Title: Mouse lung lipids 12 weeks after Mycobacterium tuberculosis infection versus uninfected (positive-ion LC-MS)

Female BALB/c mice were infected by aerosol with Mycobacterium tuberculosis H37Rv. Whole lungs taken twelve weeks later, when chronic granulomatous lesions are established, were compared with lungs from uninfected mice. Lipids were profiled by reversed-phase LC-QTOF mass spectrometry in positive ion mode.

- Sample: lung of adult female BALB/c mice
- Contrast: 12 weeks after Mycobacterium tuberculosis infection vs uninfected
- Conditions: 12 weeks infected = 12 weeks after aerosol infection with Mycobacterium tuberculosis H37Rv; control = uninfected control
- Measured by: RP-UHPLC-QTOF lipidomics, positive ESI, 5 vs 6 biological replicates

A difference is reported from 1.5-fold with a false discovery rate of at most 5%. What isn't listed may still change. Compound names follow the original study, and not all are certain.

Of 737 compounds tested, 122 were higher and 154 lower in “12 weeks infected” than in “control”.

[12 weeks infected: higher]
compound	fold_change
CE 22:6	7.5×
CE 18:2	7×
BMP 20:4_22:6	4.4×
PC O-36:3	4.3×
PI 18:1_20:4	4.3×
PI 20:4_18:1	4.3×
PG 20:4_22:6	4×
PI 22:5_16:0	3.5×
PI 16:0_22:5	3.5×
PI 16:0_20:4	3.5×
PC 36:5	3.5×
PC O-36:4	2.8×
CAR 20:4	2.8×
PC 18:2_14:0	2.8×
PI 18:0_20:4	2.6×
Cer 18:0;O2/16:0	2.6×
PI 16:0_22:6	2.6×
PC 16:0_22:4	2.5×
HexCer 18:1;O2/16:0	2.5×
MG 20:3	2.5×
PG 22:6_22:6	2.5×
BMP 22:6_22:6	2.5×
CAR 12:0	2.4×
CAR 16:1	2.4×
PC 30:1	2.3×
PC 16:0_20:4	2.3×
CAR 6:0	2.2×
PC O-34:2	2.2×
PI 18:0_22:6	2.2×
CAR 14:1	2.2×
PC 42:10	2.2×
FA 22:4	2.2×
FA 14:0	2.2×
PI 18:0_18:2	2.2×
BMP 18:2_22:6	2.2×
PG 18:2_22:6	2.1×
PC 32:3	2.1×
PG 22:6_18:2	2.1×
PC O-40:7	2.1×
BMP 18:1_22:6	2.1×
PG 18:1_22:6	2.1×
PG 20:4_20:4	2.1×
PE 22:6_16:0	2.1×
PE 16:0_22:6	2.1×
PC 13:0_22:6	2.1×
FA 12:2;O	2.1×
PE 32:0	2×
CAR 4:0	2×
PC 38:7	2×
CAR 14:0	2×
PE 40:9	2×
PC 38:6	2×
PC O-32:0	2×
PC 16:0_14:0	2×
PC 14:0_16:0	2×
MG 18:2	2×
PI 18:0_22:5	1.9×
PC 28:0	1.9×
PS 18:0_18:2	1.9×
FA 13:0	1.9×
FA 15:0	1.9×
PS 18:1_18:1	1.9×
SM 18:0;O2/16:0	1.9×
PG 16:0_16:1	1.9×
PC O-18:1_16:0	1.9×
PC 20:4_18:1 or PC 18:1_20:4 or PC 16:0_22:5	1.9×
PC O-30:0	1.9×
FA 24:1	1.9×
PC 22:6_22:6	1.9×
PC 16:1_16:0	1.8×
PC 16:0_16:1	1.8×
PC 40:7	1.8×
PE 22:6_18:1	1.8×
PC 37:7	1.8×
PC 34:4	1.8×
PE 18:1_22:6	1.8×
LPE O-16:1 or LPE P-16:0	1.8×
PE 18:0_22:4	1.8×
BMP 16:0_20:4	1.8×
PC 40:4	1.8×
PC 34:3	1.8×
PG 16:0_20:4	1.7×
PC O-36:2	1.7×
PC 18:0_20:4	1.7×
PE O-18:2_18:2	1.7×
PC 18:1_22:6	1.7×
PI 36:3	1.7×
PE 16:0_16:1	1.7×
PC 36:6	1.7×
LPI 18:0	1.7×
PG 18:1_18:1	1.7×
PE O-16:1_16:0	1.7×
PE 42:7	1.6×
PS 21:2_20:4	1.6×
PS 38:6	1.6×
PC O-38:6	1.6×
PC 16:0_20:2	1.6×
PC O-40:4	1.6×
PC 18:1_18:1	1.6×
PC 37:6	1.6×
PE 40:6	1.6×
PC 16:0_22:6	1.6×
PC 22:6_16:0	1.6×
PE 18:0_22:6	1.6×
PE 22:6_18:0	1.6×
SM 18:0;O2/24:1	1.6×
PE O-18:1_22:3	1.6×
PE O-18:0_22:4	1.6×
SM 18:1;O2/16:0	1.6×
SM 18:0;O2/24:0	1.6×
PI 34:1	1.5×
PS 18:0_22:4	1.5×
TG 16:0_16:0_20:4	1.5×
PE O-16:1_22:4	1.5×
Cer 18:1;O2/14:0	1.5×
PE 40:8	1.5×
PE O-16:1_20:4	1.5×
PG 14:0_16:0	1.5×
FA 16:1	1.5×
MG 18:1	1.5×
CAR 20:1	1.5×
CAR 16:0	1.5×

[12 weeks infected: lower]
compound	fold_change
TG 18:2_18:2_16:0	3.3×
TG 16:0_18:1_18:3	3.3×
TG 18:2_18:1_16:1	3.3×
TG 18:1_16:2_18:1	3.3×
TG 18:2_16:1_18:1	3.3×
TG 18:2_16:0_18:2	3.3×
TG 16:0_18:2_18:2	3.3×
TG 16:0_20:3_16:1	3.3×
TG 16:0_18:3_18:1	3.3×
TG 16:1_18:1_18:2	3.2×
TG 16:0_16:1_20:3	3.2×
TG 16:1_18:2_18:2	3×
TG 16:0_18:2_18:3	2.8×
TG 16:0_20:2_16:1	2.7×
TG 18:1_18:1_16:1	2.7×
TG 16:0_20:3_16:0 or TG 16:0_16:0_20:3	2.7×
TG 18:2_16:0_18:1	2.7×
TG 16:0_18:1_18:2	2.7×
TG 16:0_18:3_18:0 or TG 16:0_18:2_18:1	2.7×
TG 18:1_18:2_16:0 or TG 18:1_16:1_18:1	2.7×
TG 18:1_16:0_18:2	2.7×
DG 18:2_18:2	2.7×
TG 18:0_16:1_18:2	2.6×
TG 18:1_18:2_18:2	2.5×
TG 18:2_18:3_18:0	2.5×
TG 18:2_18:0_18:3	2.5×
TG 18:1_18:1_18:3	2.5×
TG 18:2_18:1_18:2	2.5×
TG 18:2_18:2_18:1	2.5×
TG 18:2_18:2_18:0	2.4×
TG 18:1_20:3_16:0	2.4×
TG 18:1_16:0_20:3	2.4×
TG 18:2_18:0_18:2 or TG 18:1_18:0_18:3	2.4×
TG 18:2_20:2_16:0 or TG 18:1_18:2_18:1	2.4×
TG 18:1_18:1_18:2	2.4×
MG 20:4	2.3×
TG 18:2_18:4_16:0	2.3×
TG 18:2_16:1_16:1	2.3×
TG 14:0_18:2_18:2	2.3×
TG 18:1_14:0_22:5	2.3×
TG 18:1_18:4_18:1	2.3×
TG 16:1_16:2_18:1	2.3×
TG 18:3_22:3_14:0	2.3×
TG 18:3_16:0_16:1	2.3×
TG 18:1_18:1_18:4	2.3×
TG 18:2_14:1_18:1	2.2×
TG 18:2_16:0_16:2	2.2×
TG 18:2_18:3_18:1	2.2×
TG 18:2_14:0_18:2	2.2×
TG 18:1_16:2_16:1	2.2×
TG 14:0_18:1_18:3	2.2×
TG 16:1_16:0_18:3	2.2×
TG 18:1_18:2_18:3	2.2×
TG 18:2_18:2_18:2	2.2×
TG 18:3_18:1_18:2	2.2×
TG 18:3_16:0_20:3	2.2×
DG 18:1_18:3	2.2×
TG 16:1_16:0_18:2	2.2×
TG 18:1_14:0_18:2 or TG 16:0_18:3_16:0	2.2×
TG 20:4_16:0_16:1	2.1×
TG 18:3_16:0_18:2	2.1×
TG 18:2_18:3_18:2	2.1×
TG 18:2_18:1_16:2	2.1×
TG 18:2_18:2_18:3	2.1×
TG 18:3_18:2_18:2	2.1×
TG 18:3_18:1_16:1	2.1×
TG 16:1_18:1_18:3	2.1×
TG 16:0_18:4_18:1	2.1×
TG 16:0_16:0_18:3	2.1×
TG 16:1_16:1_20:3	2.1×
TG 18:3_18:3_18:1	2.1×
TG 18:2_16:0_18:3	2.1×
TG 16:0_16:1_18:2	2.1×
TG 16:1_16:1_18:1	2.1×
TG 18:1_16:2_16:0 or TG 18:2_18:1_14:0	2.1×
TG 18:2_18:1_18:4	2.1×
TG 16:1_18:1_16:1 or TG 18:2_14:0_18:1 or TG 18:2_16:0_16:1	2.1×
TG 18:2_16:1_18:2	2.1×
TG 16:0_18:2_22:6	2.1×
TG 16:0_16:1_20:4	2.1×
TG 12:0_14:0_6:0	2×
TG 18:1_17:0_16:2	1.9×
TG 16:0_18:1_16:1 or TG 18:2_16:0_16:0	1.9×
TG 16:0_16:1_18:1 or TG 16:0_16:0_18:2	1.9×
TG 18:1_14:0_18:1 or TG 16:0_18:2_16:0	1.9×
TG 18:1_18:1_14:0	1.9×
TG 18:2_18:0_14:0 or TG 18:1_16:1_16:0	1.9×
TG 16:1_18:3_18:2	1.9×
TG 18:2_18:1_16:3	1.9×
TG 16:1_18:4_18:1	1.9×
TG 20:4_16:1_16:1	1.9×
TG 18:2_18:3_16:1	1.9×
TG 18:2_16:0_18:4	1.9×
TG 20:4_18:1_18:2 or TG 22:5_18:2_16:0	1.9×
TG 17:1_16:1_18:1	1.8×
TG 17:1_17:1_17:1	1.8×
TG 16:1_18:1_17:1	1.8×
TG 16:0_18:2_22:5	1.8×
TG 18:1_18:2_20:4	1.8×
DG 18:0_20:3	1.8×
TG 16:0_16:0_16:2	1.7×
TG 14:0_16:0_18:2	1.7×
TG 18:1_18:1_20:5	1.7×
DG 18:0_20:4	1.7×
TG 18:1_16:0_18:1	1.7×
TG 16:0_18:1_18:1	1.7×
TG 18:1_18:1_16:0	1.7×
TG 16:0_18:0_18:2	1.7×
TG 16:0_18:2_18:0	1.7×
TG 18:1_16:1_18:0	1.7×
TG 14:0_18:1_20:1	1.7×
TG 16:0_16:1_16:1 or TG 14:0_18:1_16:1	1.7×
TG 16:1_16:1_22:5	1.7×
TG 16:1_22:5_16:1	1.7×
TG 22:6_16:1_16:0	1.7×
TG 20:5_18:2_16:0	1.7×
TG 20:4_16:1_18:2	1.7×
TG 16:0_18:1_18:0	1.6×
TG 18:1_18:0_18:1 or TG 18:1_20:1_16:0	1.6×
TG 16:0_18:0_18:1	1.6×
TG 16:0_16:0_20:1	1.6×
TG 18:0_18:1_16:0	1.6×
TG 18:2_22:5_18:2	1.6×
TG 22:6_18:2_18:1	1.6×
TG 16:0_20:4_22:5	1.6×
TG 22:5_16:0_20:4	1.6×
TG 16:0_20:3_20:3	1.6×
TG 18:1_20:4_20:4	1.6×
TG 18:2_18:3_20:1	1.6×
TG 16:0_20:3_22:6	1.6×
TG 16:0_18:1_22:6	1.6×
TG 22:6_18:1_16:0	1.6×
TG 18:1_18:2_20:0	1.6×
TG 18:1_20:1_18:1	1.6×
DG 18:2_18:3	1.6×
TG 18:1_22:2_16:0	1.6×
DG 18:0_22:6	1.6×
TG 18:1_18:1_20:1	1.5×
TG 18:0_18:2_18:0	1.5×
TG 20:2_16:0_20:2	1.5×
TG 20:2_18:2_18:0	1.5×
TG 18:1_18:1_20:2	1.5×
TG 18:0_18:1_18:1	1.5×
TG 20:3_20:1_16:0	1.5×
TG 16:0_18:1_14:1	1.5×
TG 16:1_16:0_16:1	1.5×
TG 18:1_20:1_18:2	1.5×
TG 16:0_22:2_18:2	1.5×
TG 14:0_18:2_16:0	1.5×
TG 16:1_18:1_14:0	1.5×
TG 16:0_18:2_14:0	1.5×
DG 16:0_20:3	1.5×
DG 18:1_18:2	1.5×
TG 18:2_20:0_18:2	1.5×

Cholesteryl esters CE 22:6 and CE 18:2 rise about sevenfold. Bis(monoacylglycero)phosphate species, which are lipids of late endosomes and lysosomes, also increase, along with polyunsaturated phosphatidylinositols, consistent with abundant macrophages in lesions. Many triacylglycerols drop about threefold, and much of the difference may reflect replacement of normal lung tissue by inflammatory infiltrate.